# Os02g0778200, isoleucine--tRNA ligase, Oryza sativa

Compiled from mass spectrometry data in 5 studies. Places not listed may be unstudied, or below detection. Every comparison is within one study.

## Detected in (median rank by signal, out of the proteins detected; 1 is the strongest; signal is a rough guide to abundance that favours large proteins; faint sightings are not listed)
  seedling; rank 1700 of 4200 (1 study)
  leaf; rank 2700 of 7700 (4 studies, 540 to 3800)

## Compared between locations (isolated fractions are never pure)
  seed vs leaf, in Oryza sativa: 2.1× lower (n=3)